== CTHT_0033900 – RRM domain-containing protein, Chaetomium thermophilum ==

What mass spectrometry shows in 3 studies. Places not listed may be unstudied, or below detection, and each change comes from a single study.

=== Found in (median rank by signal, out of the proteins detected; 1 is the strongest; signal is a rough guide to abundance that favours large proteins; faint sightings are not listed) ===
cultured cells  rank 1900 of 5000 (1 study)
mycelium  rank 1900 of 3700 (1 study)

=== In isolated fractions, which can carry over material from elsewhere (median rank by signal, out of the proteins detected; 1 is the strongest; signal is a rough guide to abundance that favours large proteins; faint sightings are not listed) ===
cultured cells, high-molecular-weight SEC fractions  rank 600 of 3000 (1 study)